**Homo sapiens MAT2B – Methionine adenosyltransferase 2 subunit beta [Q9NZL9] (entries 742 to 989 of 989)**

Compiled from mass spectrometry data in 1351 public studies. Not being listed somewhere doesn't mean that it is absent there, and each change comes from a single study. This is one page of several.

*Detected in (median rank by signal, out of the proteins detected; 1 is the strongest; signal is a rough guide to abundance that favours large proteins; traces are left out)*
• skull bone marrow: #1900 of 4300 (1 study)
• Ishikawa cells: #2100 of 5400 (2 studies, 1700 to 2500)
• infrarenal aorta: #1400 of 2300 (1 study)
• MKL-1 cells (Homo sapiens with Merkel cell polyomavirus): #1800 of 3900 (1 study)
• trophoblast stem cells: #2100 of 5200 (2 studies, 1700 to 2600)
• adipose-derived stem cells: #1600 of 3100 (1 study)
• HSMM-C3 cells: #1900 of 4100 (1 study)
• cytotrophoblast progenitor cells: #1600 of 2900 (1 study)
• epithelium overlying fibroblastic foci: #1500 of 2500 (1 study)
• BT12 cells: #1400 of 2400 (1 study)
• neutrophils: #1700 of 3100 (4 studies, 960 to 1800)
• HCCLM3 cells: #2300 of 5800 (1 study)
• foreskin fibroblasts: #1700 of 3000 (3 studies, 1200 to 1800)
• hepatic stellate cells: #2400 of 6400 (1 study)
• pheochromocytoma cells: #1900 of 3600 (1 study)
• exocrine pancreas parenchyma: #1500 of 2500 (1 study)
• granulosa cells: #1800 of 3400 (3 studies, 700 to 1900)
• HSC-6 cells: #1800 of 3200 (1 study)
• ReN-derived astrocytes: #1500 of 2300 (1 study)
• iris: #1700 of 2800 (1 study)
• metastatic pancreatic ductal adenocarcinoma tumor: #2600 of 7000 (1 study)
• stratum corneum: #1900 of 3500 (1 study)
• QH cells: #1900 of 3500 (1 study)
• myocardium: #1700 of 2800 (1 study)
• uterine fluid: #1600 of 2400 (1 study)
• esophageal epithelium: #1600 of 2500 (1 study)
• proximal tubular epithelial cells: #2600 of 6400 (1 study)
• femoral artery: #2000 of 3600 (1 study)
• subcutaneous adipose tissue: #2100 of 3900 (3 studies, 1100 to 2100)
• temporal artery: #2100 of 4200 (1 study)
• intermediate monocytes: #2200 of 4100 (1 study)
• midbrain organoids: #2200 of 4400 (2 studies, 1500 to 2900)
• prostate tumor orthograft (Homo sapiens with Mus musculus): #1900 of 3100 (1 study)
• skeletal muscle myotubes: #2000 of 3400 (2 studies, 1900 to 2000)
• occipital artery: #2200 of 4200 (1 study)
• glioblastoma primary cells: #1900 of 3200 (1 study)
• embryoid bodies: #2900 of 7200 (1 study)
• NBL-S cells: #2200 of 3900 (1 study)
• OV231 cells: #2900 of 7200 (1 study)
• SGBS preadipocytes: #1800 of 2600 (1 study)
• cardiac microtissue: #2000 of 3300 (1 study)
• H1975 cells: #1900 of 3000 (1 study)
• temporal lobe: #2200 of 3800 (1 study)
• TIG-3 cells: #2900 of 6700 (1 study)
• NCI-H929 cells: #3300 of 8500 (1 study)
• muscle-tendon tissue: #2000 of 3000 (1 study)
• fibroblasts (Homo sapiens with Human betaherpesvirus 5): #3000 of 6900 (1 study)
• PEO1 cells: #2900 of 6300 (1 study)
• middle temporal gyrus: #2100 of 3200 (1 study)
• sensorimotor cortex: #2100 of 3200 (1 study)
• parietal cortex: #2200 of 3700 (1 study)
• mitral valve: #2000 of 3000 (1 study)
• pleura: #2800 of 5500 (1 study)
• LNCaP AI cells: #3100 of 6700 (1 study)
• craniopharyngioma: #2300 of 3600 (1 study)
• HaCaT cells (Homo sapiens with Human alphaherpesvirus 1): #2900 of 5800 (1 study)
• testis: #2400 of 3900 (2 studies, 1400 to 3500)
• D283 Med cells: #3800 of 9600 (1 study)
• occipital cortex: #2400 of 3800 (1 study)
• COR-L24 cells: #3700 of 8500 (1 study)
• bile duct: #2700 of 4600 (1 study)
• Tig120 fibroblasts: #2400 of 3500 (1 study)
• right atrial appendage: #2600 of 3900 (1 study)
• CuFi-5 cells: #2500 of 3700 (1 study)
• valve interstitial cells: #3700 of 7600 (1 study)
• carotid atherosclerotic plaque: #2800 of 4400 (1 study)
• induced hepatocytes: #3300 of 5900 (1 study)

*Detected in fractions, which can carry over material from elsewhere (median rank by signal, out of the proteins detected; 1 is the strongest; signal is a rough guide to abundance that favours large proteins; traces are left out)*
• bronchoalveolar lavage fluid, depleted of abundant proteins: #120 of 720 (1 study)
• MIA PaCa-2 cells, soluble fraction: #230 of 2000 (1 study)
• LS1034 cells, culture medium: #440 of 5700 (1 study)
• MDA-MB-231 cells, sheddome supernatant: #290 of 2100 (1 study)
• HEK293F cells, cytoplasm: #490 of 5700 (1 study)
• HEK293 cells, cytosol: #440 of 3500 (1 study)
• SW480 cells, culture medium: #450 of 3700 (2 studies, 310 to 590)
• BLaER1 cells, chromatin: #560 of 4800 (1 study)
• Brodmann area 39 cortex, sarkosyl-insoluble fraction: #310 of 1200 (1 study)
• LoVo cells, culture medium: #410 of 2100 (1 study)
• retina, lysis buffer extract: #600 of 4400 (1 study)
• IMR-90 cells, soluble fraction: #770 of 7100 (1 study)
• seminal plasma, extracellular vesicles: #440 of 2200 (1 study)
• HEK293 cells, soluble fraction: #630 of 4300 (1 study)
• HEK293F cells, cytosol: #520 of 2900 (1 study)
• fibroblasts, culture medium: #430 of 1700 (1 study)
• THP-1 cells, culture medium: #460 of 2000 (1 study)
• WI-26 fibroblasts, culture medium: #460 of 2000 (1 study)
• MDA-MB-231 cells, culture medium: #550 of 2700 (3 studies, 470 to 780)
• MHCCLM3 cells, extracellular vesicles: #410 of 1500 (1 study)
• COLO 205 cells, culture medium: #500 of 2200 (1 study)
• HCT116 cells, cytoplasm: #590 of 3000 (2 studies, 440 to 740)
• HT-29 cells, culture medium: #500 of 2200 (1 study)
• glioblastoma cells, culture medium: #530 of 2300 (2 studies, 430 to 630)
• angular gyrus, sarkosyl-insoluble fraction: #980 of 7500 (1 study)
• BEAS-2B cells, cytoplasm: #700 of 3800 (1 study)
• MDA-MB-231 cells, cytosol: #740 of 4200 (1 study)
• HCT116 cells, culture medium: #550 of 2400 (1 study)
• SUIT-2 cells, culture medium: #550 of 1900 (1 study)
• pancreatic ductal adenocarcinoma cells, secretome: #710 of 3100 (1 study)
• MDA-MB-468 cells, culture medium: #630 of 2400 (1 study)
• HPDE cells, culture medium: #580 of 2000 (1 study)
• MIA PaCa-2 cells, culture medium: #660 of 2600 (2 studies, 560 to 760)
• engineered vascular tissue, soluble extract: #1200 of 8100 (1 study)
• HUVEC, culture medium: #770 of 3100 (1 study)
• kidney organoids, cellular fraction: #920 of 4100 (1 study)
• MEG-01 cells, secretome: #700 of 2300 (1 study)
• HNSCC cell lines, culture medium: #790 of 3000 (1 study)
• fibroblasts, cytosol: #1200 of 6100 (1 study)
• fetal cortex cerebroids, cellular CHAPS-soluble fraction: #810 of 2700 (1 study)
• engineered vascular tissue, ECM-enriched extract (guanidine): #1400 of 7800 (1 study)
• white matter, extracellular vesicles: #940 of 3500 (1 study)
• pancreatic cancer cell lines, culture medium: #1000 of 4100 (1 study)
• fibroblasts, cytosol (Homo sapiens with Murine respirovirus): #1200 of 5900 (1 study)
• lung cancer cell lines, culture medium: #1100 of 4100 (1 study)
• kidney organoids, extracellular matrix: #990 of 3500 (1 study)
• MDA-MB-231 cells, membranes: #1100 of 4300 (1 study)
• A549 cells, late endosomes (Homo sapiens with Influenza A virus): #1500 of 7200 (1 study)
• foreskin fibroblasts, cytoplasm: #1300 of 5900 (1 study)
• colorectal cancer cell lines, culture medium: #1100 of 4100 (1 study)
• Jurkat cells, extracellular vesicles: #1200 of 4600 (1 study)
• colorectal cancer organoids, culture medium: #1100 of 3700 (1 study)
• HEK293F cells, nucleus: #1300 of 5100 (1 study)
• retina, RIPA buffer extract: #1300 of 4600 (1 study)
• K562 cells, NP-40-soluble fraction: #1400 of 5400 (1 study)
• A549 cells, early endosomes (Homo sapiens with Influenza A virus): #1700 of 7400 (1 study)
• HBEC34-KT cells, culture medium: #1400 of 5000 (1 study)
• IMR-90 cells, insoluble fraction: #2100 of 7300 (1 study)

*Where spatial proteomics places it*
• cytosol: U2OS cells, NCI-H2009 cells, Flp-In 293 cells, HEK293 cells, SGBS adipocytes, iNeurons, iPSC-CMs, CFBE41o- cells, A549 cells
• cytosol, including cytoskeleton: HCC827 cells, MCF7 cells, NCI-H322 cells

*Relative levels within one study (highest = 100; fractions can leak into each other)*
• haematopoietic and lymphoid cancer cell lines 100, esophagus cancer cell lines 59, urinary tract cancer cells 56, large intestine cancer cell lines 53, down to biliary tract cancer cell lines 31
• foreskin fibroblasts 100, induced pluripotent stem cells 84, embryoid bodies 56
• Caki-2 cells 100, ECRF24 cells 79, Caki-1 cells 52, A-498 cells 49, down to ACHN cells 46
• RS4;11 cells 100, PLB-985 cells 88, ME-1 cells 87, SKM-1 cells 86, down to KG-1a cells 35
• SH-4 cells 100, A375 cells 99, SK-MEL-3 cells 78, SK-MEL-1 cells 73, down to G-361 cells 48
• KYSE-270 cells 100, SU.86.86 cells 44, TT cells 33, COR-L24 cells 16
• HFE cells 100, MKN cells 67, NUGC cells 33
• HUVEC 100, iPSC-derived endothelial cells 52, induced pluripotent stem cells 32
• fractions of trophectoderm stem cells: whole 100, nanovesicles 92, extracellular vesicles 41
• Jurkat cells 100, CAL-33 cells 78, HEK293T cells 57, SK-N-AS cells 48
• SNU-387 cells 100, HLE cells 98, HLF cells 77, SNU-182 cells 73, down to HuH-6 cells 21
• SK-MEL-2 cells 100, Jurkat cells 90, A431 cells 88, SK-MEL-147 cells 87, down to NCI-H1975 cells 48
• SW1990 cells 100, AsPC-1 cells 94, HPAC cells 77, Panc 10.05 cells 57, down to PANC-1 cells 30
• SNU-387 cells 100, HLE cells 100, HLF cells 78, PH5CH-LTm cells 75, down to Huh-6 cells 21
• PANC-1 cells 100, PANC-1 and stellate cell co-culture 80, pancreatic stellate cells 28
• CaOV3 cells 100, SK-OV-3 cells 83, ES-2 cells 66, OVSAHO cells 62, down to NIH:OVCAR-3 cells 50
• bone marrow reticulocytes 100, reticulocytes 45, red blood cells 36
• fractions of neural stem cells: cytosol 100, whole 81, nucleus 18
• fractions of HEK293T cells: whole 100, microsomes 73, SEC61b-positive ER membrane vesicles 52

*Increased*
• actinomycin D + nutlin-3a vs untreated — human A549 lung carcinoma cells (lysate) — 2.3× (n=3)
• ulcerative colitis affected area vs control — ascending colon biopsies from pediatric patients — 2.4× (n=30)
• HIV-1 and SARS-CoV-2 co-infection vs mock — primary human brain astrocytes cultured from healthy cortical tissue — 1.3× (n=3)
• COVID-19 patients vs healthy controls — high-abundance-protein-depleted serum from adult humans — 1.7× (n=7)
• bone marrow (immature) reticulocytes vs circulating reticulocytes — human bone marrow reticulocytes vs human circulating reticulocytes isolated from peripheral blood — 2.2× (n=4)
• SARS-CoV-2 infection (24 h) vs mock — human Calu-3 cells — 1.4× (n=3)
• 48 h after BCR stimulation vs before stimulation — primary chronic lymphocytic leukemia B cells from peripheral blood of patients, cultured ex vivo — 1.6× (n=6)
• Plasmax vs DMEM culture medium — human CRL-1620 brain cancer cells — 1.6× (n=3)
• CSC-enriched spheroids in serum-free 3D culture vs adherent parental cells in serum-containing medium — human HCT116 colorectal cancer cells — 1.5× (n=3)
• TNFα and IL-1β stimulation (14 days) vs unstimulated — small extracellular vesicles from the supernatant of human iPSC-derived astrocytes — 1.6× (n=5)
• chronic BRAF-inhibitor resistant vs parental, both DMSO-treated — human K029A melanoma cells — 1.6× (n=3)
• hepatocellular carcinoma vs intrahepatic cholangiocarcinoma on normal liver — fresh-frozen tumour tissue from patients with liver or bile duct cancers — 2.4× (n=6)
• M1 macrophages vs monocytes — monocyte-derived myeloid cells from healthy human blood donors vs monocytes from healthy human blood donors — 2× (n=3)
• neural progenitor cells vs pluripotent stem cells — neural progenitor cells differentiated from human induced pluripotent stem cells vs human induced pluripotent stem cells — 2.7× (n=6)
• day 21 neural stem cells vs day 0 iPSCs — 3D neural stem cell spheroids derived from human SBAD2 iPSCs by neural induction vs human SBAD2 induced pluripotent stem cells — 1.5× (n=5)
• pancreatoblastoma vs normal — formalin-fixed paraffin-embedded pancreas tissue from people — 1.9× (n=9)
• 5 uM brequinar (7 days) vs DMSO — human PaTu-8902 pancreatic cancer cells — 2.3× (n=3)
• early-onset Alzheimer's disease vs age-matched cognitively unimpaired younger controls — post-mortem middle temporal lobe grey matter from human donors — 1.6× (n=11)

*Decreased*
• 22Rv1 prostate cancer cells vs benign RWPE-1 cells, both in MEM — human 22Rv1 prostate cancer cells vs human RWPE-1 benign prostate epithelial cells — 2.1× (n=3)
• thalidomide-degrader-resistant vs parental — human A1847 ovarian cancer cells — 1.6× (n=4)
• term vs second trimester gestation — extracellular vesicles isolated from human amniotic fluid — 2.2× (n=6)
• adipogenic differentiation (14 days) vs undifferentiated — human bone marrow-derived mesenchymal stromal cells expanded in culture — 2.3× (n=5)
• cortical organoids (IDMA medium) vs undifferentiated iPSCs — 10-week cortical organoids differentiated from human induced pluripotent stem cells vs human induced pluripotent stem cells (UCLiOO017-A-1 line) — 1.9× (n=3)
• cortical organoids (BrainPhys medium) vs undifferentiated iPSCs — 10-week cortical organoids differentiated from human induced pluripotent stem cells vs human induced pluripotent stem cells (UCLiOO017-A-1 line) — 3.4× (n=3)
• STM METTL3 inhibitor vs DMSO — cultured human cells — 1.3× (n=4)
• rosiglitazone vs solvent control — adipocytes differentiated in culture from stromal vascular fraction cells of human subcutaneous adipose tissue — 1.5× (n=7)
• embryoid bodies vs iPSCs — embryoid bodies differentiated from human hi12 iPSCs vs human hi12 induced pluripotent stem cells — 1.4× (n=3)
• ionizing radiation-induced senescence vs proliferating cells — human hTERT RPE-1 retinal pigment epithelial cells — 1.6× (n=4)
• induced hepatocytes vs iPSCs, both control — induced hepatocytes differentiated from human iPSCs in culture vs human induced pluripotent stem cells — 2.4× (n=5)
• Ngn2-induced neurons (18 days) vs hiPSCs — human hiPSC-derived Ngn2-induced neurons vs human hiPSCs — 1.7× (n=2)
• day 2 vs day 0 of neuronal differentiation — H9 human embryonic stem cells differentiating into induced neurons by NGN2 induction — 1.4× (n=2)
• 9 days of differentiation vs undifferentiated iPSCs — human iPSC-derived NGN2-induced glial-free excitatory neurons (igNeurons) differentiated from iPSCs — 2.4× (n=3)
• day 15 vs day 9 of differentiation — human iPSC-derived NGN2-induced glial-free excitatory neurons (igNeurons) differentiated from iPSCs — 1.6× (n=3)
• day 40 neurons vs undifferentiated iPSCs — human iPSC-derived NGN2-induced glial-free excitatory neurons (igNeurons) differentiated from iPSCs — 4.1× (n=3)
• day 7 of neuronal induction vs undifferentiated iPSCs — human iPSC-derived cells carrying doxycycline-inducible NGN2, cultured feeder-free — 2.4× (n=3)
• day 14 of neuronal induction vs undifferentiated iPSCs — human iPSC-derived cells carrying doxycycline-inducible NGN2, cultured feeder-free — 2× (n=3)
• iPSC 201B7 vs parental dermal fibroblasts — human induced pluripotent stem cells 201B7 vs human dermal fibroblasts HDF1388 in culture — 11× (n=3)
• day 7 of neuronal differentiation vs undifferentiated iPSCs — human KOLF2.1J iPSCs differentiated into neurons in culture — 1.6× (n=5)
• day 10 of neuronal differentiation vs undifferentiated iPSCs — human KOLF2.1J iPSCs differentiated into neurons in culture — 1.7× (n=5)
• day 14 of neuronal differentiation vs undifferentiated iPSCs — human KOLF2.1J iPSCs differentiated into neurons in culture — 2.2× (n=5)
• day 21 of neuronal differentiation vs undifferentiated iPSCs — human KOLF2.1J iPSCs differentiated into neurons in culture — 2.8× (n=5)
• day 28 of neuronal differentiation vs undifferentiated iPSCs — human KOLF2.1J iPSCs differentiated into neurons in culture — 2.8× (n=5)
• day 5 vs day 3 of doxycycline-induced NGN3 differentiation — human NGN3-inducible iPSC-derived neurons (NGN3m line) differentiated in culture — 1.7× (n=3)
• day 4 of differentiation vs day 0 iPSCs — human Ff-I01 iPSCs differentiated into hepatocyte-like cells in 2D culture — 1.4× (n=2)
• day 7 of differentiation vs day 0 iPSCs — human Ff-I01 iPSCs differentiated into hepatocyte-like cells in 2D culture — 2.1× (n=3)
• day 9 of differentiation vs day 0 iPSCs — human Ff-I01 iPSCs differentiated into hepatocyte-like cells in 2D culture — 2.1× (n=3)
• day 11 of differentiation vs day 0 iPSCs — human Ff-I01 iPSCs differentiated into hepatocyte-like cells in 2D culture — 2.9× (n=3); this study has 3 more such comparisons
• severe alcohol-related hepatitis vs healthy liver — RIPA-soluble protein fraction of human liver tissue — 1.7× (n=11)
• bicalutamide-resistant vs parental — human LNCaP prostate cancer cells grown in 2D culture — 2× (n=3)
• apalutamide-resistant vs parental — human LNCaP prostate cancer cells grown in 2D culture — 2.2× (n=3)
• LNCaP prostate cancer cells vs benign RWPE-1 cells, both in MEM — human LNCaP prostate cancer cells vs human RWPE-1 benign prostate epithelial cells — 1.6× (n=3)
• day 15 of differentiation vs day 0, wild type — human LUHMES cells differentiated towards neurons in culture — 2.6× (n=3)
• fibrotic honeycomb airways vs non-fibrotic control airways — airway cells laser-microdissected from human lung tissue sections — 1.8× (n=6)
• hypoxia (1% O2) vs normoxia — mitochondria isolated from human MCF-7 cells — 4×
• STARD7 shRNA knockdown vs control shRNA — human MCF7 breast cancer cells — 2.2× (n=3)
• palbociclib (7 days) vs DMSO, in serum-containing medium — human MDA-MB-231 breast cancer cells — 1.6× (n=2)
• palbociclib (7 days) vs DMSO, serum-free medium for the last 24 h — human MDA-MB-231 breast cancer cells — 1.5× (n=3)
• palbociclib (7 days) vs DMSO — serum-free culture medium of human MDA-MB-231 breast cancer cells — 1.3× (n=3)
• CAF-induced MDSC vs immature dendritic cells — monocyte-derived myeloid cells from healthy human blood donors — 1.5× (n=3)
• PC3 prostate cancer cells vs benign RWPE-1 cells, both in MEM — human PC3 prostate cancer cells vs human RWPE-1 benign prostate epithelial cells — 2.4× (n=3)
• day 8 vs day 0 of neuronal induction, 2D culture — human ReNcell neural stem cells differentiated into neurons — 1.7× (n=2)
• day 18 vs day 0 of neuronal induction, 2D culture — human ReNcell neural stem cells differentiated into neurons — 2× (n=2)
• day 8 vs day 0 of neuronal induction, 3D culture — human ReNcell neural stem cells differentiated into neurons — 1.5× (n=2)
• day 18 vs day 0 of neuronal induction, 3D culture — human ReNcell neural stem cells differentiated into neurons — 1.6× (n=2)
• palbociclib alone (enlarged) vs palbociclib plus Torin1 for 6 days — human RPE1 cells arrested in G1 with palbociclib — 1.3× (n=3)
• retinoic acid in 10% FBS for 6 days vs undifferentiated — human SH-SY5Y neuroblastoma cells — 2.1× (n=3)
• retinoic acid then retinoic acid plus TPA in 10% FBS for 6 days vs undifferentiated — human SH-SY5Y neuroblastoma cells — 1.9× (n=3)
• FB23-2 (8 µM, 24 h) vs DMSO — patient-derived SU-DIPGXIII diffuse midline glioma cells — 1.9× (n=3)
• TNF plus cycloheximide (24 h) vs before treatment — culture supernatant of human THP-1 cells — 1.6× (n=4)
• PMA-differentiated M0 macrophages vs undifferentiated THP-1 monocytes — PMA-differentiated human THP-1 macrophages vs human THP-1 cells — 1.5× (n=3)

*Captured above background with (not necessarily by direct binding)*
• nanoparticle set A enrichment vs no nanoparticles — human cerebrospinal fluid peptides in the flow-through of mixed-mode anion exchange glycopeptide enrichment — quantified only in Nanoparticle A (n=2)
• nanoparticle set B enrichment vs no nanoparticles — human cerebrospinal fluid peptides in the flow-through of mixed-mode anion exchange glycopeptide enrichment — quantified only in Nanoparticle B (n=2)
• RBM42-APEX2 pull-down vs parental control without APEX2, untreated — streptavidin pull-downs of biotinylated nuclear proteins from human HCT116 cells — quantified only in RBM42-APEX2 untreated (n=3)
• GFP-NRBP1 pull-down vs wild-type cells (no GFP), untreated — anti-GFP pull-downs from human HEK293 cells — 2.2× (n=5, technical repeats)
• biotin-labelled surface pull-down vs no-biotin control — surface-biotinylated proteins from human NCH82 glioblastoma cells — quantified only in NCH82 biotin (n=3)

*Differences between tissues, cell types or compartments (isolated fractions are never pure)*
• density fraction 4 (endo-lysosomal-enriched EVs) vs fraction 1 (plasma membrane-enriched EVs) — extracellular vesicles isolated by density gradient from postmortem brain tissue of individuals with Alzheimer's disease — 1.7× lower (n=8)
• nucleus vs cytosol, resting cells — Homo sapiens CD4+ T cells — 3.9× lower (n=3)
• membrane/organelle fraction vs cytosol, resting cells — Homo sapiens CD4+ T cells — 2.4× lower (n=3)
• isolated cerebral vessels vs bulk cortical tissue — cortical brain tissue of healthy adult humans — 6× lower (n=4)
• cortical plate vs ventricular zone — microdissected layers of human developing neocortex — 4.5× lower (n=4, technical repeats)
• nucleus vs cytoplasm in mock-infected cells — Homo sapiens cultured cells — 11× lower (n=4)
• nuclear fraction vs cytoplasmic fraction — Homo sapiens HEK293F cells — 2.8× lower (n=4)
• microsomes vs cell lysate — human HEK293T cells expressing cleavable epitope-tagged SEC61b — 1.4× lower (n=3)
• HLE cells vs PH5CH hepatocytes — Homo sapiens — 1.7× higher (n=3)
• HUVECs vs iPSCs — Homo sapiens — 3× higher (n=3)
• hiPS cells vs HEK293 cells, both carrying inducible KRAB-dCas9 — Homo sapiens — 1.9× lower (n=3)
• KURAMOCHI vs CAOV3 cells — Homo sapiens — 1.8× lower (n=6)
• CD44-negative GLAST-negative oligodendrocyte-like cells vs CD44-positive GLAST-positive astrocyte-like cells — sorted cells of the IDH1-mutant astrocytoma-derived line LGG275 after growth factor withdrawal — 1.6× higher (n=3)
• low-density vs normal-density neutrophils, both from G-CSF-treated donors — Homo sapiens — 9.8× higher (n=6)
• MCF-7 vs HEK293 cells — Homo sapiens — 1.6× lower (n=3)
• nucleus vs whole cell input — human neural stem cells — 3.7× lower (n=4)
• nucleus vs cytosol — human neural stem cells — 5× lower (n=4)
• hSYN1::dTomato+ neurons vs SOX2::EGFP+ progenitors at day 40 — Homo sapiens — 1.6× lower (n=3)
• hSYN1::dTomato+ neurons vs SOX2::EGFP+ progenitors at day 60 — Homo sapiens — 2× lower (n=3)
• hSYN1::dTomato+ neurons vs SOX2::EGFP+ progenitors at day 90 — Homo sapiens — 1.9× lower (n=3)
• hSYN1::dTomato+ neurons vs SOX2::EGFP+ progenitors at day 120 — Homo sapiens — 1.6× lower (n=3)
• PC3 vs 22RV1 cells, both vehicle controls in full medium — Homo sapiens — 1.5× lower (n=2)
• SCC-25 cells vs HSC-6 cells — Homo sapiens — 2.6× higher (n=3)
• extracellular vesicles vs whole cell lysate — Homo sapiens trophectoderm stem cells — 2.2× lower (n=6)

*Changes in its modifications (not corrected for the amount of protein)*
• K326 acetylation (Q9NZL9): HDAC3 knockout with catalytically inactive HDAC3 vs wild type — human HAP1 cells — 1.7× lower (n=3)
• S282 phosphorylation (Q9NZL9): 10% serum (10 min) vs untreated — human cardiac myocytes (HCM) in culture — 3.5× lower (n=4)
• S282 phosphorylation (Q9NZL9): 10% serum (10 min) vs untreated — human HepG2 cells — 1.7× higher (n=4)